Mus musculus Neil3 Endonuclease 8-like 3

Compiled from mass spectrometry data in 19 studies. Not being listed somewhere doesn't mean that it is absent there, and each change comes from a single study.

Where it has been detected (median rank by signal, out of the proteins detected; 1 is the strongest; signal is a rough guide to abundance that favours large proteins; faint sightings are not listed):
MIN6 cells	rank 2400 of 8300 (1 study)
spinal cord stem cell cultures	rank 4100 of 7700 (1 study)
spinal cord	rank 4300 of 6900 (1 study)
bone marrow-derived macrophages	rank 4800 of 7800 (1 study)
spleen	rank 5200 of 8300 (2 studies, 4600 to 5800)

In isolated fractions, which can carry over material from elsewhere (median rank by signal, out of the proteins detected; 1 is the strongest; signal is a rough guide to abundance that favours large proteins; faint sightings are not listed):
embryonic stem cells, chromatin	rank 2200 of 7900 (1 study)

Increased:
B cells purified from lymph nodes of adult C57BL/6 mice; anti-CD40 + IL-4 (40 h) vs naive: quantified only in CD40 + IL-4 (n=3)
B cells purified from lymph nodes of adult C57BL/6 mice; anti-IgM + IL-4 (40 h) vs naive: quantified only in IgM + IL-4 (n=3)
primary CD4+ T cells from mice transduced with a Foxk1 vector vs primary CD4+ T cells from mice transduced with an empty vector; FOXK1 overexpression vs empty vector, non-stimulated: 1.5x (n=4)
primary CD4+ T cells from mice transduced with a Foxk1 vector vs primary CD4+ T cells from mice transduced with an empty vector; FOXK1 overexpression vs empty vector, both activated with CD3/CD28 for 48 h: 1.6x (n=4)
activated OT-1 CD8 T cells expanded in culture from mouse lymph nodes, fixed and sorted by cell cycle phase; S phase vs late G1 phase: 5.6x (n=3)
activated OT-1 CD8 T cells expanded in culture from mouse lymph nodes, fixed and sorted by cell cycle phase; G2 and M phase vs late G1 phase: 6.4x (n=3)
mouse MBEC4 brain microvascular endothelial cells; GCN2iB vs DMSO, in normal arginine medium: 1.8x (n=3)

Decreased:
cultured Kras-driven mouse cancer cells (PMXS vector control line); 24 h starvation vs untreated: 1.6x (n=3)
primary CD4+ T cells from mice transduced with an empty vector; CD3/CD28 activation for 24 h vs non-stimulated, empty vector: 2.1x (n=4)
primary CD4+ T cells from mice transduced with an empty vector; CD3/CD28 activation for 48 h vs non-stimulated, empty vector: 2.4x (n=4)
mouse CD8 T cells activated and expanded in culture for 8 days; SGC-0946 vs DMSO: 1.5x (n=4)
mouse EPP2 pancreatic cancer cells with doxycycline-induced Cas9; Ctu1 knockout vs control, both with 50 nM rapamycin: 1.7x (n=5)
mouse EPP2 pancreatic cancer cells with doxycycline-induced Cas9; Elp3 knockout vs control, both with 50 nM rapamycin: 1.6x (n=5)
mouse EPP2 pancreatic cancer cells with doxycycline-induced Cas9; 50 nM rapamycin (40 h) vs DMSO in Ctu1 knockout cells: 1.6x (n=5)
mouse Hepa1-6 hepatoma cells; 6-AN/Cys@ZIF-8 (24 h) vs untreated: 1.7x (n=4)
oocyte-like cells (mini-oocytes) induced in culture from mouse embryonic stem cells vs fully grown oocytes collected from ovaries of mice; 4F mini-oocytes (day 21) vs in vivo fully grown oocytes: 2.5x (n=3)
MutuDC dendritic cell line from mouse; CpG vs mock: quantified only in mock (n=3)
spleen of C57BL/6J mice; 4 weeks vs 1 week of age: 2.6x (n=10)
in vitro-expanded IL-17-producing γδ T cells from mouse lymph nodes; IL-1β and IL-23 (psoriatic) vs IL-7 alone (homeostatic): 2.7x (n=12)

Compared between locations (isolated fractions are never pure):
Mus musculus T-cell blasts; TIS vs parental cell lysate: 5.1x higher (n=3)